Gallus gallus Terpene cyclase/mutase family member (LSS)

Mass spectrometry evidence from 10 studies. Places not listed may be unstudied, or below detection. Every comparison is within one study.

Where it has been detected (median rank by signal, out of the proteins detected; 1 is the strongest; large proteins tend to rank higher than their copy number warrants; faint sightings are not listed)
• DT40 cells [#380 of 5100 (2 studies, 330 to 440)]
• liver [#720 of 5300 (1 study)]
• chondrogenic micromass culture [#930 of 5900 (1 study)]
• midbrain [#990 of 5800 (1 study)]
• embryonic fibroblasts [#760 of 2300 (1 study)]
• brain [#2000 of 6300 (1 study)]
• bursa of Fabricius (Gallus gallus with Reticuloendotheliosis virus) [#2000 of 5600 (1 study)]

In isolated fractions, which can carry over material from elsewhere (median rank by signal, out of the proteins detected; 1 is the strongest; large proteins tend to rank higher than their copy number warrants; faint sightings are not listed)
• egg yolk, extracellular vesicles [#130 of 490 (1 study)]
• DT40 cells, chromatin [#1700 of 5700 (1 study)]

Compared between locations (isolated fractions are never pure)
• Gallus gallus embryo cells | migrasomes (collagen) vs cell body | 1.4× higher (n=3)